Par-6 family cell polarity regulator beta (PARD6B), Chlorocebus sabaeus

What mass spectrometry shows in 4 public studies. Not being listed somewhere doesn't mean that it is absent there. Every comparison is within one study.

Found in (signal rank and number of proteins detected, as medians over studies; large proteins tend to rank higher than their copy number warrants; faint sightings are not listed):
  Vero E6 cells (Chlorocebus sabaeus with Severe acute respiratory syndrome coronavirus 2) [#1700 of 4400 (3 studies, 1600 to 2600)]
  COS-7 cells [#3200 of 7900 (1 study)]
  Vero E6 cells [#2800 of 6100 (1 study)]